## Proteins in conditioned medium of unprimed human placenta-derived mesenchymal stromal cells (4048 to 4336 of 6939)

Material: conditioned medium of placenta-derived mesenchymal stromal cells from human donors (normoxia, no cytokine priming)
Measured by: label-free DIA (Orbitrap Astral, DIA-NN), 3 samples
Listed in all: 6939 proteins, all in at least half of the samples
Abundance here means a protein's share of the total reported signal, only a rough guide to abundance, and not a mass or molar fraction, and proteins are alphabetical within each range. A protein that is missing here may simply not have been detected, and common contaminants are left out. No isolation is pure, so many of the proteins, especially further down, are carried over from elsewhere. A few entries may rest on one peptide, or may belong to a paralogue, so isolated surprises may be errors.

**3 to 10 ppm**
AAMP (Angio-associated migratory cell protein) [Q13685]: usual location: cell membrane and cytoplasm; ABHD12 (Lysophosphatidylserine lipase ABHD12) [Q8N2K0]: usual location: endoplasmic reticulum; ACOX3 (Peroxisomal acyl-coenzyme A oxidase 3) [O15254]: usual location: peroxisome; AK5 (Adenylate kinase isoenzyme 5) [Q9Y6K8]: usual location: cytoplasm; ALDH4A1 (Delta-1-pyrroline-5-carboxylate dehydrogenase, mitochondrial) [P30038]: usual location: mitochondrion; ANAPC1 (Anaphase-promoting complex subunit 1) [Q9H1A4]; ANKRD13D (Ankyrin repeat domain-containing protein 13D) [Q6ZTN6]: usual location: cell membrane and late endosome; ANKRD28 (Serine/threonine-protein phosphatase 6 regulatory ankyrin repeat subunit A) [O15084]: usual location: nucleus and nucleoplasm; APOL2 (Apolipoprotein L2) [Q9BQE5]: usual location: cytoplasm; AQR (RNA helicase aquarius) [O60306]: usual location: nucleus and nucleoplasm; ARHGAP22 (Rho GTPase-activating protein 22) [Q7Z5H3]: usual location: cytoplasm and nucleus; ARHGEF10 (Rho guanine nucleotide exchange factor 10) [O15013]; ARHGEF12 (Rho guanine nucleotide exchange factor 12) [Q9NZN5]: usual location: cytoplasm and membrane; ARID1A (AT-rich interactive domain-containing protein 1A) [O14497]: usual location: nucleus; ASAP1 (Arf-GAP with SH3 domain, ANK repeat and PH domain-containing protein 1) [Q9ULH1]: usual location: cytoplasm and membrane; ATAD3B (ATPase family AAA domain-containing protein 3B) [Q5T9A4]: usual location: mitochondrion; ATM (Serine-protein kinase ATM) [Q13315]: usual location: nucleus and cytoplasmic vesicle; ATP2B3 (Plasma membrane calcium-transporting ATPase 3) [Q16720]: usual location: cell membrane and presynaptic cell membrane; B3GALT6 (Beta-1,3-galactosyltransferase 6) [Q96L58]: usual location: Golgi.
B3GLCT (Beta-1,3-glucosyltransferase) [Q6Y288]: usual location: endoplasmic reticulum; B3GNT9 (UDP-GlcNAc:betaGal beta-1,3-N-acetylglucosaminyltransferase 9) [Q6UX72]: usual location: Golgi; BABAM2 (BRISC and BRCA1-A complex member 2) [Q9NXR7]: usual location: cytoplasm and nucleus; BAIAP2 (BAR/IMD domain-containing adapter protein 2) [Q9UQB8]: usual location: cytoplasm and membrane; BCAR3 (Breast cancer anti-estrogen resistance protein 3) [O75815]: usual location: cytoplasm and cell junction; BICD1 (Protein bicaudal D homolog 1) [Q96G01]: usual location: Golgi; BRAT1 (Integrator complex assembly factor BRAT1) [Q6PJG6]: usual location: nucleus and cytoplasm; CASTOR1 (Cytosolic arginine sensor for mTORC1 subunit 1) [Q8WTX7]: usual location: cytoplasm and cytosol; CCN4 (CCN family member 4) [O95388]: usual location: secreted; CCND1 (G1/S-specific cyclin-D1) [P24385]: usual location: nucleus and cytoplasm; CCNYL1 (Cyclin-Y-like protein 1) [Q8N7R7]: usual location: cell membrane; CDC123 (Translation initiation factor eIF2 assembly protein) [O75794]: usual location: cytoplasm; CDC27 (Cell division cycle protein 27 homolog) [P30260]: usual location: nucleus and cytoplasm; CDS2 (Phosphatidate cytidylyltransferase 2) [O95674]: usual location: endoplasmic reticulum; CENPV (Centromere protein V) [Q7Z7K6]: usual location: chromosome and centromere; CEPT1 (Choline/ethanolaminephosphotransferase 1) [Q9Y6K0]: usual location: endoplasmic reticulum and nucleus; CHCHD2 (Coiled-coil-helix-coiled-coil-helix domain-containing protein 2) [Q9Y6H1]: usual location: nucleus and mitochondrion; CHMP4A (Charged multivesicular body protein 4a) [Q9BY43]: usual location: cytoplasmic vesicle membrane and late endosome membrane; CHST3 (Carbohydrate sulfotransferase 3) [Q7LGC8]: usual location: Golgi.
CHSY1 (Chondroitin sulfate synthase 1) [Q86X52]: usual location: Golgi and secreted; CMTR1 (Cap-specific mRNA (nucleoside-2'-O-)-methyltransferase 1) [Q8N1G2]: usual location: nucleus; COG6 (Conserved oligomeric Golgi complex subunit 6) [Q9Y2V7]: usual location: Golgi; COL10A1 (Collagen alpha-1(X) chain) [Q03692]: usual location: secreted and extracellular space; COL2A1 (Collagen alpha-1(II) chain) [P02458]: usual location: secreted and extracellular space; COMMD7 (COMM domain-containing protein 7) [Q86VX2]: usual location: cytoplasmic vesicle; CPXM1 (Probable carboxypeptidase X1) [Q96SM3]: usual location: secreted; CRNKL1 (Crooked neck-like protein 1) [Q9BZJ0]: usual location: nucleus; CRYL1 (Lambda-crystallin homolog) [Q9Y2S2]: usual location: cytoplasm; CSNK1G2 (Casein kinase I isoform gamma-2) [P78368]: usual location: cytoplasm and cell cortex; CTDNEP1 (CTD nuclear envelope phosphatase 1) [O95476]: usual location: endoplasmic reticulum and nucleus; CTIF (CBP80/20-dependent translation initiation factor) [O43310]: usual location: cytoplasm and perinuclear region; CYP51A1 (Lanosterol 14-alpha demethylase) [Q16850]: usual location: endoplasmic reticulum and microsome membrane; DCAF8 (DDB1- and CUL4-associated factor 8) [Q5TAQ9]: usual location: nucleus and cytoplasm; DCP1A (mRNA-decapping enzyme 1A) [Q9NPI6]: usual location: cytoplasm and p-body; DCUN1D4 (DCN1-like protein 4) [Q92564]: usual location: nucleus; DECR2 (Peroxisomal 2,4-dienoyl-CoA reductase [(3E)-enoyl-CoA-producing]) [Q9NUI1]: usual location: peroxisome; DES (Desmin) [P17661]: usual location: cytoplasm and myofibril; DHCR24 (Delta(24)-sterol reductase) [Q15392]: usual location: endoplasmic reticulum and Golgi.
DHRS1 (Dehydrogenase/reductase SDR family member 1) [Q96LJ7]: usual location: endoplasmic reticulum; DHRS3 (Short-chain dehydrogenase/reductase 3) [O75911]: usual location: membrane; DIMT1 (Dimethyladenosine transferase) [Q9UNQ2]: usual location: nucleus and nucleoplasm; DIPK2A (Divergent protein kinase domain 2A) [Q8NDZ4]: usual location: cytoplasmic vesicle and copi-coated vesicle; DIS3L2 (DIS3-like exonuclease 2) [Q8IYB7]: usual location: cytoplasm and p-body; DNAJC17 (DnaJ homolog subfamily C member 17) [Q9NVM6]: usual location: cytoplasm and nucleus; DPF2 (Zinc finger protein ubi-d4) [Q92785]: usual location: nucleus and cytoplasm; DTD2 (D-aminoacyl-tRNA deacylase 2) [Q96FN9]: usual location: cytoplasm; EBNA1BP2 (Probable rRNA-processing protein EBP2) [Q99848]: usual location: nucleus and nucleolus; EBP (3-beta-hydroxysteroid-Delta(8),Delta(7)-isomerase) [Q15125]: usual location: endoplasmic reticulum and nucleus; EEF2K (Eukaryotic elongation factor 2 kinase) [O00418]; EI24 (Etoposide-induced protein 2.4 homolog) [O14681]: usual location: nucleus and cytoplasm; EMC2 (ER membrane protein complex subunit 2) [Q15006]: usual location: endoplasmic reticulum; EML1 (Echinoderm microtubule-associated protein-like 1) [O00423]: usual location: cytoplasm and perinuclear region; EML3 (Echinoderm microtubule-associated protein-like 3) [Q32P44]: usual location: cytoplasm and cytoskeleton; ENTPD6 (Ectonucleoside triphosphate diphosphohydrolase 6) [O75354]: usual location: Golgi and secreted; FADS2 (Acyl-CoA 6-desaturase) [O95864]: usual location: endoplasmic reticulum; FAM107B (Protein FAM107B) [Q9H098]; FAM114A2 (Protein FAM114A2) [Q9NRY5].
FDFT1 (Squalene synthase) [P37268]: usual location: endoplasmic reticulum; FERMT3 (Fermitin family homolog 3) [Q86UX7]: usual location: cell projection and podosome; FKBP8 (Peptidyl-prolyl cis-trans isomerase FKBP8) [Q14318]: usual location: mitochondrion; FLRT3 (Leucine-rich repeat transmembrane protein FLRT3) [Q9NZU0]: usual location: cell membrane and presynaptic cell membrane; FZD1 (Frizzled-1) [Q9UP38]: usual location: cell membrane; GET4 (Golgi to ER traffic protein 4 homolog) [Q7L5D6]: usual location: cytoplasm and cytosol; GGA1 (ADP-ribosylation factor-binding protein GGA1) [Q9UJY5]: usual location: Golgi and endosome membrane; GIGYF2 (GRB10-interacting GYF protein 2) [Q6Y7W6]; GINS2 (DNA replication complex GINS protein PSF2) [Q9Y248]: usual location: nucleus and chromosome; GLT8D1 (Glycosyltransferase 8 domain-containing protein 1) [Q68CQ7]: usual location: membrane; GNB1L (Guanine nucleotide-binding protein subunit beta-like protein 1) [Q9BYB4]: usual location: cytoplasm and nucleus; GOLGA2 (Golgin subfamily A member 2) [Q08379]: usual location: Golgi and endoplasmic reticulum; GSTM5 (Glutathione S-transferase Mu 5) [P46439]: usual location: cytoplasm; HAL (Histidine ammonia-lyase) [P42357]; HAS2 (Hyaluronan synthase 2) [Q92819]: usual location: cell membrane and endoplasmic reticulum; HDAC1 (Histone deacetylase 1) [Q13547]: usual location: nucleus; HSD17B11 (Estradiol 17-beta-dehydrogenase 11) [Q8NBQ5]: usual location: endoplasmic reticulum and lipid droplet; HTRA2 (Serine protease HTRA2, mitochondrial) [O43464]: usual location: mitochondrion and endoplasmic reticulum; IFRD2 (Interferon-related developmental regulator 2) [Q12894].
IFT20 (Intraflagellar transport protein 20 homolog) [Q8IY31]: usual location: Golgi and cytoplasm; IGF1 (Insulin-like growth factor 1) [P05019]: usual location: secreted; IMPACT (Protein IMPACT) [Q9P2X3]: usual location: cytoplasm; INTS3 (Integrator complex subunit 3) [Q68E01]: usual location: nucleus and cytoplasm; IQSEC2 (IQ motif and SEC7 domain-containing protein 2) [Q5JU85]: usual location: cytoplasm; IRAK4 (Interleukin-1 receptor-associated kinase 4) [Q9NWZ3]: usual location: cytoplasm; JAG1 (Protein jagged-1) [P78504]: usual location: membrane and cell membrane; KCTD16 (BTB/POZ domain-containing protein KCTD16) [Q68DU8]: usual location: presynaptic cell membrane and postsynaptic cell membrane; KDELR3 (ER lumen protein-retaining receptor 3) [O43731]: usual location: endoplasmic reticulum and Golgi; KIFAP3 (Kinesin-associated protein 3) [Q92845]; KNTC1 (Kinetochore-associated protein 1) [P50748]: usual location: cytoplasm and nucleus; LAMA3 (Laminin subunit alpha-3) [Q16787]: usual location: secreted and extracellular space; LGALS8 (Galectin-8) [O00214]: usual location: cytoplasmic vesicle and cytoplasm; LMF2 (Lipase maturation factor 2) [Q9BU23]: usual location: endoplasmic reticulum; LPIN1 (Phosphatidate phosphatase LPIN1) [Q14693]: usual location: cytoplasm and cytosol; LRP11 (Low-density lipoprotein receptor-related protein 11) [Q86VZ4]: usual location: membrane; LTN1 (E3 ubiquitin-protein ligase listerin) [O94822]: usual location: cytoplasm and cytosol; LUC7L3 (Luc7-like protein 3) [O95232]: usual location: nucleus; MAIP1 (m-AAA protease-interacting protein 1, mitochondrial) [Q8WWC4]: usual location: mitochondrion.
MBD3 (Methyl-CpG-binding domain protein 3) [O95983]: usual location: nucleus and chromosome; MIPEP (Mitochondrial intermediate peptidase) [Q99797]: usual location: mitochondrion; MPDU1 (Mannose-P-dolichol utilization defect 1 protein) [O75352]: usual location: membrane; MRPL43 (Large ribosomal subunit protein mL43) [Q8N983]: usual location: mitochondrion; MRPL45 (Large ribosomal subunit protein mL45) [Q9BRJ2]: usual location: mitochondrion; MRPS23 (Small ribosomal subunit protein mS23) [Q9Y3D9]: usual location: mitochondrion; MTOR (Serine/threonine-protein kinase mTOR) [P42345]: usual location: lysosome and endoplasmic reticulum; MTX1 (Metaxin-1) [Q13505]: usual location: membrane and mitochondrion; MTX2 (Metaxin-2) [O75431]: usual location: mitochondrion; MYCBP2 (E3 ubiquitin-protein ligase MYCBP2) [O75592]: usual location: nucleus and cell projection; MYRF (Myelin regulatory factor) [Q9Y2G1]: usual location: endoplasmic reticulum and nucleus; NCCRP1 (F-box only protein 50) [Q6ZVX7]: usual location: cytoplasm; NDUFA4 (Cytochrome c oxidase subunit NDUFA4) [O00483]: usual location: mitochondrion; NDUFB2 (NADH dehydrogenase [ubiquinone] 1 beta subcomplex subunit 2, mitochondrial) [O95178]: usual location: mitochondrion; NDUFB3 (NADH dehydrogenase [ubiquinone] 1 beta subcomplex subunit 3) [O43676]: usual location: mitochondrion; NDUFC2 (NADH dehydrogenase [ubiquinone] 1 subunit C2) [O95298]: usual location: mitochondrion; NEMF (Ribosome quality control complex subunit NEMF) [O60524]: usual location: cytoplasm and cytosol; NFIC (Nuclear factor 1 C-type) [P08651]: usual location: nucleus; NINJ1 (Ninjurin-1) [Q92982]: usual location: cell membrane and synaptic cell membrane.
NIP7 (60S ribosome subunit biogenesis protein NIP7 homolog) [Q9Y221]: usual location: nucleus and nucleolus; NIPSNAP2 (Protein NipSnap homolog 2) [O75323]: usual location: mitochondrion; NMB (Neuromedin-B) [P08949]: usual location: secreted and cell projection; NOB1 (RNA-binding protein NOB1) [Q9ULX3]: usual location: nucleus; NPC1 (NPC intracellular cholesterol transporter 1) [O15118]: usual location: late endosome membrane and lysosome; NTMT1 (N-terminal Xaa-Pro-Lys N-methyltransferase 1) [Q9BV86]: usual location: nucleus; NTNG1 (Netrin-G1) [Q9Y2I2]: usual location: cell membrane; NUDT19 (Acyl-coenzyme A diphosphatase NUDT19) [A8MXV4]: usual location: peroxisome; NUP153 (Nuclear pore complex protein Nup153) [P49790]: usual location: nucleus and nuclear pore complex; NUP37 (Nucleoporin Nup37) [Q8NFH4]: usual location: chromosome and centromere; NUP85 (Nuclear pore complex protein Nup85) [Q9BW27]: usual location: nucleus and nuclear pore complex; OSBPL11 (Oxysterol-binding protein-related protein 11) [Q9BXB4]: usual location: late endosome membrane and Golgi; OSBPL2 (Oxysterol-binding protein-related protein 2) [Q9H1P3]: usual location: cytoplasm and cytosol; OSBPL9 (Oxysterol-binding protein-related protein 9) [Q96SU4]: usual location: late endosome membrane and Golgi; PAK1IP1 (p21-activated protein kinase-interacting protein 1) [Q9NWT1]: usual location: nucleus and nucleolus; PCCA (Propionyl-CoA carboxylase alpha chain, mitochondrial) [P05165]: usual location: mitochondrion; PCDH9 (Protocadherin-9) [Q9HC56]: usual location: cell membrane; PCDHGB5 (Protocadherin gamma-B5) [Q9Y5G0]: usual location: cell membrane; PCSK5 (Proprotein convertase subtilisin/kexin type 5) [Q92824]: usual location: secreted and endomembrane system.
PCYOX1L (Prenylcysteine oxidase 1-like) [Q8NBM8]: usual location: secreted; PDCD11 (Protein RRP5 homolog) [Q14690]: usual location: nucleus and nucleolus; PDP1 ([Pyruvate dehydrogenase [acetyl-transferring]]-phosphatase 1, mitochondrial) [Q9P0J1]: usual location: mitochondrion; PERP (p53 apoptosis effector related to PMP-22) [Q96FX8]: usual location: cell junction and desmosome; PHLDA1 (Pleckstrin homology-like domain family A member 1) [Q8WV24]: usual location: cytoplasm and cytoplasmic vesicle; PIEZO1 (Piezo-type mechanosensitive ion channel component 1) [Q92508]: usual location: endoplasmic reticulum and cell membrane; PIGR (Polymeric immunoglobulin receptor) [P01833]: usual location: cell membrane and secreted; PIGS (GPI-anchor transamidase component PIGS) [Q96S52]: usual location: endoplasmic reticulum; PIK3CA (Phosphatidylinositol 4,5-bisphosphate 3-kinase catalytic subunit alpha isoform) [P42336]; PIK3R1 (Phosphatidylinositol 3-kinase regulatory subunit alpha) [P27986]; PIK3R4 (Phosphoinositide 3-kinase regulatory subunit 4) [Q99570]: usual location: late endosome and cytoplasmic vesicle; PLA2G7 (Platelet-activating factor acetylhydrolase) [Q13093]: usual location: secreted and extracellular space; PLEKHA5 (Pleckstrin homology domain-containing family A member 5) [Q9HAU0]: usual location: cytoplasm; PNKD (Probable thioesterase PNKD) [Q8N490]: usual location: cell membrane and mitochondrion; PNPO (Pyridoxine-5'-phosphate oxidase) [Q9NVS9]; POF1B (Protein POF1B) [Q8WVV4]: usual location: cell junction and tight junction; POLB (DNA polymerase beta) [P06746]: usual location: nucleus and cytoplasm; POLD2 (DNA polymerase delta subunit 2) [P49005]: usual location: nucleus; POLR1A (DNA-directed RNA polymerase I subunit RPA1) [O95602]: usual location: nucleus and nucleolus.
POLR1B (DNA-directed RNA polymerase I subunit RPA2) [Q9H9Y6]: usual location: nucleus and nucleolus; POLR2L (DNA-directed RNA polymerases I, II, and III subunit RPABC5) [P62875]: usual location: nucleus and nucleolus; POLR3A (DNA-directed RNA polymerase III subunit RPC1) [O14802]: usual location: nucleus and cytoplasm; POTEI (POTE ankyrin domain family member I) [P0CG38]; PPP1R9B (Neurabin-2) [Q96SB3]: usual location: cytoplasm and cytoskeleton; PPP2R2D (Serine/threonine-protein phosphatase 2A 55 kDa regulatory subunit B delta isoform) [Q66LE6]: usual location: cytoplasm; PPP2R5E (Serine/threonine-protein phosphatase 2A 56 kDa regulatory subunit epsilon isoform) [Q16537]: usual location: cytoplasm; PPT2 (Lysosomal thioesterase PPT2) [Q9UMR5]: usual location: lysosome; PRKCD (Protein kinase C delta type) [Q05655]: usual location: cytoplasm and perinuclear region; PRPF38B (Pre-mRNA-splicing factor 38B) [Q5VTL8]: usual location: nucleus; PRXL2B (Prostamide/prostaglandin F synthase) [Q8TBF2]: usual location: cytoplasm and cytosol; PSME4 (Proteasome activator complex subunit 4) [Q14997]: usual location: cytoplasm and cytosol; PTGR2 (Prostaglandin reductase 2) [Q8N8N7]: usual location: cytoplasm; PTN (Pleiotrophin) [P21246]: usual location: secreted; PUM3 (Pumilio homolog 3) [Q15397]: usual location: nucleus and nucleolus; PYM1 (Partner of Y14 and mago) [Q9BRP8]: usual location: cytoplasm and nucleus; QPCTL (Glutaminyl-peptide cyclotransferase-like protein) [Q9NXS2]: usual location: Golgi; RAB11FIP5 (Rab11 family-interacting protein 5) [Q9BXF6]: usual location: cytoplasm and recycling endosome membrane; RAB9A (Ras-related protein Rab-9A) [P51151]: usual location: cell membrane and endoplasmic reticulum.
RABEP2 (Rab GTPase-binding effector protein 2) [Q9H5N1]: usual location: cytoplasm and early endosome; RBKS (Ribokinase) [Q9H477]: usual location: cytoplasm and nucleus; RBM12B (RNA-binding protein 12B) [Q8IXT5]; RBM26 (RNA-binding protein 26) [Q5T8P6]; RCOR1 (REST corepressor 1) [Q9UKL0]: usual location: nucleus; RDH10 (Retinol dehydrogenase 10) [Q8IZV5]: usual location: microsome membrane and endoplasmic reticulum; RETSAT (All-trans-retinol 13,14-reductase) [Q6NUM9]: usual location: endoplasmic reticulum; RNF214 (RING finger protein 214) [Q8ND24]; RNF40 (E3 ubiquitin-protein ligase BRE1B) [O75150]: usual location: nucleus; RPF2 (Ribosome production factor 2 homolog) [Q9H7B2]: usual location: nucleus and nucleolus; RPL22L1 (Ribosomal protein eL22-like) [Q6P5R6]; RPL36A (Large ribosomal subunit protein eL42) [P83881]: usual location: cytoplasm; RPRD1A (Regulation of nuclear pre-mRNA domain-containing protein 1A) [Q96P16]: usual location: nucleus; S100A3 (Protein S100-A3) [P33764]: usual location: cytoplasm; SAR1B (Small COPII coat GTPase SAR1B) [Q9Y6B6]: usual location: endoplasmic reticulum and Golgi; SCAMP3 (Secretory carrier-associated membrane protein 3) [O14828]: usual location: membrane; SCARB1 (Scavenger receptor class B member 1) [Q8WTV0]: usual location: cell membrane and membrane; SCFD2 (Sec1 family domain-containing protein 2) [Q8WU76]; SCUBE3 (Signal peptide, CUB and EGF-like domain-containing protein 3) [Q8IX30]: usual location: secreted and cell surface.
SEC11C (Signal peptidase complex catalytic subunit SEC11C) [Q9BY50]: usual location: endoplasmic reticulum; SELENOT (Thioredoxin reductase-like selenoprotein T) [P62341]: usual location: endoplasmic reticulum; SEMA6D (Semaphorin-6D) [Q8NFY4]: usual location: cell membrane and cytoplasm; SFN (14-3-3 protein sigma) [P31947]: usual location: cytoplasm and nucleus; SGCD (Delta-sarcoglycan) [Q92629]: usual location: cell membrane and sarcolemma; SHPK (Sedoheptulokinase) [Q9UHJ6]: usual location: cytoplasm; SLC30A1 (Proton-coupled zinc antiporter SLC30A1) [Q9Y6M5]: usual location: cell membrane and basolateral cell membrane; SLC35B2 (Adenosine 3'-phospho 5'-phosphosulfate transporter 1) [Q8TB61]: usual location: Golgi; SLC39A7 (Zinc transporter SLC39A7) [Q92504]: usual location: endoplasmic reticulum and Golgi; SLC4A2 (Anion exchange protein 2) [P04920]: usual location: apical cell membrane and basolateral cell membrane; SLC9A7 (Sodium/hydrogen exchanger 7) [Q96T83]: usual location: Golgi and recycling endosome membrane; SMARCAD1 (SWI/SNF-related matrix-associated actin-dependent regulator of chromatin subfamily A containing DEAD/H box 1) [Q9H4L7]: usual location: nucleus and chromosome; SNW1 (SNW domain-containing protein 1) [Q13573]: usual location: nucleus; SNX11 (Sorting nexin-11) [Q9Y5W9]: usual location: cell membrane and endosome; SNX33 (Sorting nexin-33) [Q8WV41]: usual location: cytoplasm and cytosol; SPESP1 (Sperm equatorial segment protein 1) [Q6UW49]: usual location: cytoplasmic vesicle and secretory vesicle; SPG7 (Mitochondrial inner membrane m-AAA protease component paraplegin) [Q9UQ90]: usual location: mitochondrion; SRA1 (Steroid receptor RNA activator 1) [Q9HD15]: usual location: nucleus and cytoplasm; ST3GAL5 (Lactosylceramide alpha-2,3-sialyltransferase) [Q9UNP4]: usual location: Golgi.
ST8SIA4 (CMP-N-acetylneuraminate-poly-alpha-2,8-sialyltransferase) [Q92187]: usual location: Golgi and secreted; STAMBPL1 (AMSH-like protease) [Q96FJ0]; STK4 (Serine/threonine-protein kinase 4) [Q13043]: usual location: cytoplasm and nucleus; STX2 (Syntaxin-2) [P32856]: usual location: membrane; SYTL4 (Synaptotagmin-like protein 4) [Q96C24]: usual location: membrane and cell membrane; TAB1 (TGF-beta-activated kinase 1 and MAP3K7-binding protein 1) [Q15750]: usual location: cytoplasm and cytosol; TAOK1 (Serine/threonine-protein kinase TAO1) [Q7L7X3]: usual location: cytoplasm; TBC1D10A (TBC1 domain family member 10A) [Q9BXI6]: usual location: cell projection and microvillus; TCEAL3/TCEAL5 (Transcription elongation factor A protein-like 3) [Q969E4]: usual location: nucleus; TCN2 (Transcobalamin-2) [P20062]: usual location: secreted; THOC3 (THO complex subunit 3) [Q96J01]: usual location: nucleus; TIMM9 (Mitochondrial import inner membrane translocase subunit Tim9) [Q9Y5J7]: usual location: mitochondrion; TK2 (Thymidine kinase 2, mitochondrial) [O00142]: usual location: mitochondrion; TLE3 (Transducin-like enhancer protein 3) [Q04726]: usual location: nucleus; TLL1 (Tolloid-like protein 1) [O43897]: usual location: secreted; TM9SF2 (Transmembrane 9 superfamily member 2) [Q99805]: usual location: endosome membrane and Golgi; TMA16 (Translation machinery-associated protein 16) [Q96EY4]: usual location: nucleus; TMEM106B (Transmembrane protein 106B) [Q9NUM4]: usual location: late endosome membrane and lysosome; TMEM123 (Porimin) [Q8N131]: usual location: membrane.
TMSB15A/TMSB15B/TMSB15C (Thymosin beta-15A) [P0CG34]: usual location: cytoplasm and cytoskeleton; TMX2 (Thioredoxin-related transmembrane protein 2) [Q9Y320]: usual location: endoplasmic reticulum and mitochondrion; TNFRSF10A (Tumor necrosis factor receptor superfamily member 10A) [O00220]: usual location: cell membrane and membrane raft; TPRG1L (Tumor protein p63-regulated gene 1-like protein) [Q5T0D9]: usual location: cytoplasmic vesicle and secretory vesicle; TRADD (Tumor necrosis factor receptor type 1-associated DEATH domain protein) [Q15628]: usual location: nucleus and cytoplasm; TRAPPC8 (Trafficking protein particle complex subunit 8) [Q9Y2L5]: usual location: Golgi; TRIM22 (E3 ubiquitin-protein ligase TRIM22) [Q8IYM9]: usual location: cytoplasm and nucleus; TRIM56 (E3 ubiquitin-protein ligase TRIM56) [Q9BRZ2]: usual location: cytoplasm; TRIP4 (Activating signal cointegrator 1) [Q15650]: usual location: nucleus and cytoplasm; TRMT6 (tRNA (adenine(58)-N(1))-methyltransferase non-catalytic subunit TRM6) [Q9UJA5]: usual location: nucleus; TTC1 (Tetratricopeptide repeat protein 1) [Q99614]; TUBGCP3 (Gamma-tubulin complex component 3) [Q96CW5]: usual location: cytoplasm and cytoskeleton; TYW5 (tRNA wybutosine-synthesizing protein 5) [A2RUC4]; UBAP1 (Ubiquitin-associated protein 1) [Q9NZ09]: usual location: cytoplasm and cytosol; UBAP2 (Ubiquitin-associated protein 2) [Q5T6F2]: usual location: nucleus and chromosome; UBASH3A (Ubiquitin-associated and SH3 domain-containing protein A) [P57075]: usual location: cytoplasm and nucleus; UBE2G2 (Ubiquitin-conjugating enzyme E2 G2) [P60604]: usual location: endoplasmic reticulum and lipid droplet; UBE2S (Ubiquitin-conjugating enzyme E2 S) [Q16763]; UBE4A (Ubiquitin conjugation factor E4 A) [Q14139]: usual location: cytoplasm.
UBL7 (Ubiquitin-like protein 7) [Q96S82]; UBR1 (E3 ubiquitin-protein ligase UBR1) [Q8IWV7]: usual location: cytoplasm and cytosol; UHRF1 (E3 ubiquitin-protein ligase UHRF1) [Q96T88]: usual location: nucleus; USP11 (Ubiquitin carboxyl-terminal hydrolase 11) [P51784]: usual location: nucleus and cytoplasm; USP8 (Ubiquitin carboxyl-terminal hydrolase 8) [P40818]: usual location: cytoplasm and nucleus; UTP15 (U3 small nucleolar RNA-associated protein 15 homolog) [Q8TED0]: usual location: nucleus and nucleolus; VIPAS39 (Spermatogenesis-defective protein 39 homolog) [Q9H9C1]: usual location: cytoplasm and cytoplasmic vesicle; VKORC1L1 (Vitamin K epoxide reductase complex subunit 1-like protein 1) [Q8N0U8]: usual location: endoplasmic reticulum; VPS36 (Vacuolar protein-sorting-associated protein 36) [Q86VN1]: usual location: cytoplasm and endosome; VPS37C (Vacuolar protein sorting-associated protein 37C) [A5D8V6]: usual location: late endosome membrane; VRK1 (Serine/threonine-protein kinase VRK1) [Q99986]: usual location: nucleus and cytoplasm; VWA5A (von Willebrand factor A domain-containing protein 5A) [O00534]; WDR18 (WD repeat-containing protein 18) [Q9BV38]: usual location: nucleus and nucleolus; WDR33 (pre-mRNA 3' end processing protein WDR33) [Q9C0J8]: usual location: nucleus; WDR5 (WD repeat-containing protein 5) [P61964]: usual location: nucleus; WFDC12 (WAP four-disulfide core domain protein 12) [Q8WWY7]: usual location: secreted; WIPI2 (WD repeat domain phosphoinositide-interacting protein 2) [Q9Y4P8]: usual location: preautophagosomal structure membrane; XRN1 (5'-3' exoribonuclease 1) [Q8IZH2]: usual location: cytoplasm; YIF1B (Protein YIF1B) [Q5BJH7]: usual location: endoplasmic reticulum and Golgi.
YLPM1 (YLP motif-containing protein 1) [P49750]: usual location: nucleus; YTHDC1 (YTH domain-containing protein 1) [Q96MU7]: usual location: nucleus; ZDHHC20 (Palmitoyltransferase ZDHHC20) [Q5W0Z9]: usual location: Golgi and cell membrane; ZNF706 (Zinc finger protein 706) [Q9Y5V0]: usual location: cytoplasm and nucleus.